## Phosphoproteome of human U251 glioblastoma cells after high-dose ALGERNON (1 to 386 of 1544)

U251 glioblastoma cells were exposed to 10 µM ALGERNON for 72 h and compared with untreated cells. ALGERNON inhibits DYRK1A, which the study links to the anaphase-promoting complex and thereby to degradation of cyclin B, the activating partner of CDK1. At this dose the inhibitor may also act on related kinases. Phosphopeptides were enriched from whole-cell digests and quantified label-free.

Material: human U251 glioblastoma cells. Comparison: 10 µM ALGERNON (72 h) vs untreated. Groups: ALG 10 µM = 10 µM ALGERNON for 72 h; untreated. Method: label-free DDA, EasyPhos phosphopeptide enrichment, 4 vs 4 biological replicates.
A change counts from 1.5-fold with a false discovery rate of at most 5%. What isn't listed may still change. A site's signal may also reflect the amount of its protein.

Of 11838 phosphorylation sites tested, 918 were higher and 626 lower in “ALG 10 µM” than in “untreated”.

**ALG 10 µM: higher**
symbol	residue	accession	fold change	same direction in
MARCKS	S26	P29966	130x	2/2
ZC3H18	T851	Q86VM9	120x	4/4
SPTBN1	S2138	Q01082	17x	4/4
CALD1	S759	Q05682	13x	4/4
CLK1	S140	P49759	7.2x	4/4
ARHGAP29	S176	Q52LW3	7.1x	3/3
CLK1	T138	P49759	6.6x	4/4
SQSTM1	S366	Q13501	6.4x	4/4
ARHGAP29	S171	Q52LW3	6x	4/4
SRRM2	S204	Q9UQ35	5.4x	2/2
CLK4	S136	Q9HAZ1	5.1x	3/3
COBLL1	S344	Q53SF7	4.9x	4/4
MCM3AP	S538	O60318	4.8x	3/3
COBLL1	S911	Q53SF7	4.6x	4/4
COASY	S183	Q13057	4.3x	4/4
SRA1	S48	Q9HD15	4.2x	4/4
COBLL1	S438	Q53SF7	4.2x	4/4
COBLL1	S441	Q53SF7	3.9x	4/4
CLK4	S138	Q9HAZ1	3.9x	4/4
COBLL1	S788	Q53SF7	3.9x	4/4
EIF4EBP2	T82	Q13542	3.8x	3/3
COBLL1	S947	Q53SF7	3.7x	4/4
UBE4B	T27	O95155	3.7x	4/4
CALD1	T730	Q05682	3.6x	4/4
MKI67	S584	P46013	3.6x	4/4
MICAL3	S1337	Q7RTP6	3.5x	4/4
ZNF428	T108	Q96B54	3.5x	3/3
NOP56	S520	O00567	3.5x	4/4
MYBBP1A	S1308	Q9BQG0	3.5x	4/4
ANKHD1	S1670	Q8IWZ3	3.5x	4/4
SMIM13	S50	P0DJ93	3.5x	4/4
CDC6	S45	Q99741	3.5x	4/4
MKI67	S713	P46013	3.4x	4/4
PSME3	S24	P61289	3.4x	4/4
CENPF	T253	P49454	3.4x	2/2
NELFE	S181	P18615	3.4x	3/3
RAB11FIP5	S494	Q9BXF6	3.3x	4/4
KIF11	T926	P52732	3.3x	4/4
ERCC6L	S807 and/or S810	Q2NKX8	3.3x	4/4
TICRR	S923	Q7Z2Z1	3.2x	4/4
IRS2	S973	Q9Y4H2	3.2x	4/4
BCAR3	S32	O75815	3.2x	4/4
CALD1	S724	Q05682	3.2x	4/4
SMTN	S277	P53814	3.1x	4/4
TGFB1I1	S140	O43294	3.1x	3/3
IRS2	S577	Q9Y4H2	3.1x	4/4
PRC1	T481	O43663	3.1x	4/4
WDR62	S1342	O43379	3.1x	4/4
NASP	T490	P49321	3.1x	3/3
POLR1G	S136	O15446	3.1x	4/4
LNPK	S182	Q9C0E8	3.1x	4/4
MICAL3	T1341	Q7RTP6	3.1x	4/4
FAM83D	S462	Q9H4H8	3.1x	4/4
ERRFI1	T131	Q9UJM3	3.1x	4/4
ANLN	S792	Q9NQW6	3x	4/4
PBK	T24	Q96KB5	3x	2/2
DTL	T429	Q9NZJ0	3x	2/2
NUP133	S27 and/or T28	Q8WUM0	3x	2/2
XRCC1	S226	P18887	3x	4/4
GTF3C2	S132	Q8WUA4	3x	4/4
NHERF2	S303	Q15599	3x	4/4
HMGCS1	S495	Q01581	3x	3/3
MASTL	S453	Q96GX5	2.9x	4/4
CDC20	S41	Q12834	2.9x	4/4
UBE4B	S31	O95155	2.9x	4/4
SDC1	S287	P18827	2.9x	4/4
MKI67	T1963	P46013	2.9x	4/4
EMD	S49	P50402	2.9x	4/4
CHD9	S2872	Q3L8U1	2.9x	4/4
GTSE1	S611	Q9NYZ3	2.8x	2/2
PHF10	S27	Q8WUB8	2.8x	3/3
PDLIM5	T110	Q96HC4	2.8x	4/4
PDLIM5	S111	Q96HC4	2.8x	4/4
CDCA5	S107 and/or T111	Q96FF9	2.8x	3/3
ERRFI1	S126	Q9UJM3	2.8x	2/2
DST	S2671	Q03001	2.8x	4/4
COBLL1	T260	Q53SF7	2.8x	4/4
CLK3	S25 and/or S27	P49761	2.8x	3/3
MKI67	S1937	P46013	2.7x	4/4
ANLN	T472	Q9NQW6	2.7x	3/3
NES	S398	P48681	2.7x	4/4
KIF24	S911	Q5T7B8	2.7x	3/3
IRS2	S1148	Q9Y4H2	2.7x	4/4
SRRM2	T2329	Q9UQ35	2.7x	4/4
SRRM2	T2302	Q9UQ35	2.7x	4/4
NUP133	T31	Q8WUM0	2.7x	2/2
NCL	T76	P19338	2.6x	4/4
MYBBP1A	T1227	Q9BQG0	2.6x	4/4
NCAPD2	T1339	Q15021	2.6x	4/4
MKI67	T2203	P46013	2.6x	4/4
IRS2	S985	Q9Y4H2	2.6x	4/4
MKI67	S621	P46013	2.6x	4/4
TEX2	S736	Q8IWB9	2.6x	4/4
MYBBP1A	S1290	Q9BQG0	2.6x	4/4
SLC4A2	T183	P04920	2.6x	4/4
NCAPH	T49	Q15003	2.6x	4/4
ZNF507	S388	Q8TCN5	2.6x	4/4
UBAP2L	S453	Q14157	2.6x	4/4
MKI67	T1841	P46013	2.6x	4/4
IRS2	S1162	Q9Y4H2	2.6x	4/4
MKI67	S352	P46013	2.6x	2/2
FZR1	S151	Q9UM11	2.6x	4/4
SRRM2	T2289	Q9UQ35	2.5x	4/4
JPT2	T76	Q9H910	2.5x	4/4
CAP1	S34	Q01518	2.5x	4/4
SRGAP1	S999 and/or S1010	Q7Z6B7	2.5x	3/3
ECPAS	S1826	Q5VYK3	2.5x	4/4
PRC1	S513	O43663	2.5x	4/4
BCAR3	T50	O75815	2.5x	4/4
SORBS3	T585	O60504	2.5x	3/3
MKI67	T2406	P46013	2.5x	4/4
CENPF	S3054	P49454	2.5x	4/4
HJURP	S473	Q8NCD3	2.5x	4/4
FANCD2	S1435	Q9BXW9	2.5x	4/4
COBLL1	S256	Q53SF7	2.5x	4/4
CDC20	T106	Q12834	2.5x	4/4
MKI67	T1801	P46013	2.5x	4/4
MICAL3	S1371	Q7RTP6	2.5x	4/4
MKI67	T1111	P46013	2.5x	4/4
CHTF18	S73	Q8WVB6	2.5x	4/4
CHTF18	S225	Q8WVB6	2.5x	4/4
SRRM2	S1233	Q9UQ35	2.5x	2/2
COBLL1	S326	Q53SF7	2.5x	4/4
SORBS2	S157	O94875	2.5x	4/4
MKI67	S299	P46013	2.5x	2/2
PDLIM5	S313	Q96HC4	2.5x	4/4
MKI67	Y351	P46013	2.4x	2/2
NPM1	T199	P06748	2.4x	4/4
NUFIP2	T87	Q7Z417	2.4x	4/4
MKI67	S2355	P46013	2.4x	3/3
ZYX	T270	Q15942	2.4x	4/4
C16orf72	S119	A0A087X1J2	2.4x	4/4
MKI67	S1329	P46013	2.4x	4/4
PAICS	S27	P22234	2.4x	4/4
TTF2	S883	Q9UNY4	2.4x	4/4
IRS2	S594	Q9Y4H2	2.4x	4/4
NOLC1	T607	Q14978	2.4x	4/4
ANLN	T401	Q9NQW6	2.4x	4/4
KIF4A	S1001	O95239	2.4x	4/4
INCENP	S218	Q9NQS7	2.4x	4/4
SPEN	S847	Q96T58	2.4x	2/2
CSNK1A1	T321	P48729	2.4x	4/4
CDC20	T55 and/or T59	Q12834	2.4x	4/4
PPP1R13L	S395	Q8WUF5	2.4x	4/4
KDM2A	T550 and/or S558	Q9Y2K7	2.4x	4/4
WASHC2A	T437	Q641Q2	2.4x	4/4
DLGAP5	S767	Q15398	2.4x	4/4
CENPF	T144	P49454	2.4x	4/4
MICAL3	S1367	Q7RTP6	2.4x	4/4
PBK	S32	Q96KB5	2.4x	4/4
ERRFI1	S461	Q9UJM3	2.4x	4/4
FAM64A	S16	I3L419	2.4x	4/4
POLR1G	S285	O15446	2.4x	4/4
PPP1R12A	T406	O14974	2.4x	4/4
TOP2A	S1504	P11388	2.4x	4/4
IRS2	S915	Q9Y4H2	2.4x	4/4
MYBBP1A	S1314	Q9BQG0	2.4x	4/4
NOLC1	T610	Q14978	2.4x	4/4
WIZ	S1127 and/or S1134	O95785	2.4x	4/4
STUB1	S23	Q9UNE7	2.4x	4/4
F2R	S399	P25116	2.4x	4/4
F2R	S400	P25116	2.4x	4/4
CRYBG1	S483	Q9Y4K1	2.4x	4/4
FTSJ3	S676	Q8IY81	2.4x	3/3
SOX9	T236	P48436	2.4x	4/4
TTF2	S396	Q9UNY4	2.4x	4/4
MKI67	S2793	P46013	2.4x	4/4
MKI67	S2528	P46013	2.4x	4/4
ORC1	S273	Q13415	2.4x	4/4
MARCKS	S167	P29966	2.4x	4/4
NCAPH	S81	Q15003	2.4x	4/4
ELOVL5	S285	Q9NYP7	2.4x	3/3
SVIL	S1120	O95425	2.3x	2/2
CHTF18	S64	Q8WVB6	2.3x	4/4
REPIN1	S426	Q9BWE0	2.3x	4/4
DPYSL3	S536	Q14195	2.3x	4/4
TOP2A	S1525	P11388	2.3x	4/4
IRS2	T1202	Q9Y4H2	2.3x	2/2
RPL12	S38	P30050	2.3x	4/4
ANLN	T397	Q9NQW6	2.3x	4/4
TK1	S13	P04183	2.3x	3/3
ERCC6L	S1082	Q2NKX8	2.3x	4/4
TACC3	S434	Q9Y6A5	2.3x	4/4
MYBBP1A	T1244	Q9BQG0	2.3x	4/4
MICAL3	S649	Q7RTP6	2.3x	4/4
SMC4	S1056	Q9NTJ3	2.3x	4/4
PDS5B	S1319	Q9NTI5	2.3x	3/3
GATAD2A	S546	Q86YP4	2.3x	4/4
ICE1	S1692	Q9Y2F5	2.3x	4/4
SRRM1	S478	Q8IYB3	2.3x	4/4
TTF1	S65	Q15361	2.3x	4/4
ERCC6L	T797	Q2NKX8	2.3x	4/4
TACC3	S71	Q9Y6A5	2.3x	4/4

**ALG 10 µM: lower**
symbol	residue	protein id	fold change	same direction in
JARID2	S78	Q92833	36x	4/4
LRRFIP2	S324	Q9Y608	18x	2/2
PTBP1	S141	P26599	9.7x	4/4
VPS51	S10	Q9UID3	8.4x	4/4
PKP4	S281	Q99569	7.6x	4/4
CIC	S780	Q96RK0	7.1x	4/4
TMPO	T74	P42166	6.9x	4/4
GORASP1	S241	Q9BQQ3	6.5x	2/2
TJP2	S441	Q9UDY2	6.1x	2/2
CHD4	T1553	Q14839	5.8x	4/4
ABCC3	S884	O15438	5.4x	4/4
OGFR	S577	Q9NZT2	5.2x	4/4
ABCC3	T887	O15438	5.1x	4/4
PRRT3	S928	Q5FWE3	5x	3/3
NR2F1	T51	P10589	4.9x	2/2
EPN1	T470	Q9Y6I3	4.5x	2/2
SQSTM1	T269	Q13501	4.4x	4/4
TBC1D1	S571	Q86TI0	4.3x	3/3
FAM117A	S213	Q9C073	4.3x	4/4
SIPA1L1	S1585	O43166	4.2x	3/3
CALU	S44	O43852	4.2x	3/3
WRAP53	S90	Q9BUR4	4.1x	4/4
CTNNB1	S191	P35222	3.9x	4/4
BPTF	S572	Q12830	3.8x	3/3
MAP1A	S2106	P78559	3.7x	4/4
TOP2B	S1457	Q02880	3.6x	3/3
LIMCH1	T215	Q9UPQ0	3.6x	4/4
RAI14	S335	Q9P0K7	3.6x	3/3
PABIR1	S189	Q96E09	3.6x	4/4
GLCCI1	S108	Q86VQ1	3.5x	4/4
ABLIM1	S431	O14639	3.5x	4/4
GLCCI1	S105	Q86VQ1	3.5x	3/3
SYNPO	T783	Q8N3V7	3.4x	4/4
ATG13	S361	O75143	3.4x	3/3
CDC42EP4	S295	Q9H3Q1	3.4x	4/4
GOLM2	S332	Q6P4E1	3.4x	4/4
CDC42EP4	S292	Q9H3Q1	3.4x	4/4
ABLIM1	S455	O14639	3.4x	2/2
LARP1	T785	Q6PKG0	3.3x	4/4
STARD3NL	S214	O95772	3.3x	2/2
LARP1	T788	Q6PKG0	3.3x	4/4
SPP1	S215	P10451	3.3x	2/2
SPP1	S191 and/or S195	P10451	3.3x	3/3
ABCC3	S912	O15438	3.2x	3/3
SIPA1L1	S1181	O43166	3.2x	3/3
SYNPO	S779	Q8N3V7	3.2x	4/4
SYMPK	T1257	Q92797	3.2x	4/4
SSBP2	S321	P81877	3.2x	4/4
RAD9A	S368	Q99638	3.2x	2/2
PDZRN3	S848	Q9UPQ7	3.1x	2/2
OGFR	T521	Q9NZT2	3.1x	4/4
MIER1	S372	Q8N108	3.1x	4/4
OGFR	T581	Q9NZT2	3.1x	4/4
OGFR	S585	Q9NZT2	3.1x	4/4
CTNND2	S267	Q9UQB3	3.1x	4/4
BRD2	S298	P25440	3.1x	4/4
OGFR	S597	Q9NZT2	3.1x	4/4
MAP1A	S319 and/or S322	P78559	3.1x	3/3
EIF4G1	S704	Q04637	3.1x	4/4
AHNAK	S5745 and/or S5746	Q09666	3x	4/4
PBXIP1	S469	Q96AQ6	3x	3/3
ATF7IP	S518	Q6VMQ6	3x	3/3
WASHC2A	S619	Q641Q2	3x	4/4
GOLM2	S328	Q6P4E1	3x	4/4
HUWE1	S3808	Q7Z6Z7	2.9x	2/2
TP53BP1	S523	Q12888	2.9x	4/4
MIER1	S369	Q8N108	2.9x	4/4
RAD9A	S380	Q99638	2.9x	4/4
FKBP15	S336	A0A0A0MT60	2.9x	4/4
PRPF38B	S481	Q5VTL8	2.9x	4/4
RSF1	S629	Q96T23	2.9x	2/2
ARFGEF1	S394	Q9Y6D6	2.9x	2/2
OGFR	S525	Q9NZT2	2.9x	4/4
PEAK1	S1217	Q9H792	2.9x	3/3
LIMCH1	S217	Q9UPQ0	2.8x	4/4
ARHGEF18	S1299	Q6ZSZ5	2.8x	2/2
MAP1A	S1791	P78559	2.8x	3/3
RNF214	S511	Q8ND24	2.8x	2/2
KIAA1217	S361	Q5T5P2	2.8x	4/4
EIF4G1	S1209	Q04637	2.8x	4/4
WASHC2A	S620	Q641Q2	2.8x	4/4
RETREG3	T310	Q86VR2	2.8x	4/4
RETREG3	T307	Q86VR2	2.8x	4/4
TKT	S295	P29401	2.8x	2/2
SH3KBP1	S587	Q96B97	2.8x	4/4
SYMPK	S1259	Q92797	2.8x	4/4
TOM1	S355	O60784	2.8x	4/4
EPB41L1	S650	Q9H4G0	2.8x	3/3
DCLK1	S32	O15075	2.7x	4/4
CSF1	S533	P09603	2.7x	4/4
CHD3	S1605	Q12873	2.7x	4/4
PRKCG/PRKCA	T514	P05129	2.7x	4/4
CNOT4	S324	O95628	2.7x	4/4
RSF1	S622	Q96T23	2.7x	3/3
DCLK1	S332	O15075	2.7x	4/4
LRP1	S4523	Q07954	2.7x	3/3
IFI16	S153	Q16666	2.6x	4/4
ANK2	S3823	Q01484	2.6x	4/4
SIPA1L2	S379	Q9P2F8	2.6x	3/3
ATRX	S1996	P46100	2.6x	4/4
ABLIM1	S706	O14639	2.6x	2/2
ATXN2L	S680	Q8WWM7	2.6x	4/4
PCMTD1	S302	Q96MG8	2.6x	3/3
ESYT2	S755	A0FGR8	2.6x	4/4
TP53BP1	S265	Q12888	2.6x	4/4
PPP1R10	S382	Q96QC0	2.6x	2/2
ATRX	S1990	P46100	2.6x	3/3
DDX42	S109 and/or S111	Q86XP3	2.6x	4/4
ZMYM3	S957	Q14202	2.6x	2/2
BRD2	S301	P25440	2.6x	4/4
RSF1	S1359	Q96T23	2.6x	4/4
LRP1	S4520	Q07954	2.6x	3/3
OGFR	S315	Q9NZT2	2.5x	4/4
ARHGEF17	S735	Q96PE2	2.5x	4/4
MAP1A	S1198	P78559	2.5x	4/4
MAP1B	S91	P46821	2.5x	3/3
ZFAND5	S48	O76080	2.5x	4/4
MAP1A	S1654	P78559	2.5x	3/3
SIPA1L2	S162	Q9P2F8	2.5x	4/4
EVI2B	S271	P34910	2.5x	2/2
LMBRD1	S528 and/or S531	Q9NUN5	2.5x	3/3
SPG11	S1961	Q96JI7	2.5x	4/4
C1orf226	S223	A1L170	2.5x	4/4
THOP1	S16	P52888	2.5x	2/2
EP300	S2320	Q09472	2.5x	2/2
EVI2B	S294	P34910	2.4x	4/4
CHAMP1	S173	Q96JM3	2.4x	4/4
DCLK1	S36	O15075	2.4x	3/3
TP53BP1	S1104	Q12888	2.4x	4/4
ZDHHC5	S425	Q9C0B5	2.4x	4/4
SRSF5	S250	Q13243	2.4x	4/4
TP53BP1	T302	Q12888	2.4x	4/4
METTL3	S50	Q86U44	2.4x	4/4
TNC	S72	P24821	2.4x	4/4
EIF4ENIF1	S670	Q9NRA8	2.4x	4/4
MCC	S702 and/or S706	P23508	2.4x	3/3
BICC1	S803	Q9H694	2.4x	2/2
DIDO1	S1260	Q9BTC0	2.4x	3/3
DYRK1A	S748	Q13627	2.4x	4/4
DCP2	S228 and/or S229 and/or S231	H0Y9T5	2.4x	2/2
TMPO	T160	P42166	2.4x	4/4
AHDC1	S846	Q5TGY3	2.3x	2/2
PSMD1	T311 and/or S315	Q99460	2.3x	4/4
CDC42EP1	S350 and/or S353	Q00587	2.3x	2/2
EML4	T897	Q9HC35	2.3x	4/4
BAZ2A	S509	Q9UIF9	2.3x	2/2
JUND	S259	P17535	2.3x	2/2
PHACTR4	S118	Q8IZ21	2.3x	4/4
SIPA1L2	S383	Q9P2F8	2.3x	3/3
NR2F1	T63	P10589	2.3x	3/3
AKAP11	S422	Q9UKA4	2.3x	3/3
LARP1	T782	Q6PKG0	2.3x	3/3
EML4	T899	Q9HC35	2.3x	4/4
SYNPO	S525	Q8N3V7	2.3x	3/3
ARHGAP23	S423	Q9P227	2.3x	4/4
TAB3	S385	Q8N5C8	2.3x	4/4
ZMYM3	S960	Q14202	2.3x	2/2
MAP2	T1605	P11137	2.3x	4/4
SYMPK	S1243	Q92797	2.3x	4/4
HNRNPA1	S6	P09651	2.3x	4/4
MINDY1	S441	Q8N5J2	2.3x	3/3
MAP1A	S1776	P78559	2.3x	4/4
KIAA1217	S357	Q5T5P2	2.3x	3/3
PRRT3	S808	Q5FWE3	2.3x	2/2
PRRT3	S798	Q5FWE3	2.3x	2/2
EZH2	T367	Q15910	2.3x	4/4
VIM	S22	P08670	2.3x	4/4
MAP1A	T616	P78559	2.3x	4/4
GLCCI1	S258	Q86VQ1	2.3x	3/3
SPAG9	S387 and/or S388 and/or S391	O60271	2.3x	2/2
CHD3	S1601	Q12873	2.3x	4/4
PKP4	S776	Q99569	2.2x	4/4
NCOA5	S381	Q9HCD5	2.2x	4/4
MIA2	S1243	Q96PC5	2.2x	3/3
MAP1A	S612	P78559	2.2x	4/4
CHAMP1	T169	Q96JM3	2.2x	4/4
MAGI1	S1361	Q96QZ7	2.2x	4/4
CCNYL1	S112	Q8N7R7	2.2x	4/4
SMARCC2	S347	Q8TAQ2	2.2x	4/4
AFAP1	S664	Q8N556	2.2x	3/3
MAP1A	S1160	P78559	2.2x	4/4
PHLDB2	S73	Q86SQ0	2.2x	2/2
HUWE1	S3827	Q7Z6Z7	2.2x	2/2
TP53BP1	S831	Q12888	2.2x	4/4
PHACTR4	S344 and/or T358	Q8IZ21	2.2x	4/4
NASP	S451	P49321	2.2x	4/4
AFDN	S1265	P55196	2.2x	2/2
RBBP6	S770	Q7Z6E9	2.2x	4/4
TKT	Y275	P29401	2.2x	2/2
TSC1	S505	Q92574	2.2x	3/3
GFAP	S398	P14136	2.2x	4/4
MAPT	S717	P10636	2.2x	3/3
GFAP	S298	P14136	2.2x	2/2

Rising sites include proliferation and mitotic proteins such as Ki-67 S584, KIF18A S684 and nucleophosmin T199, a known CDK site, and proteins located on chromosomes tend to gain phosphorylation overall. CLK1 and CLK4 sites also rise, and MARCKS S26 and ZC3H18 T851 increase more than 100-fold. Off-target kinase inhibition at this concentration cannot be excluded.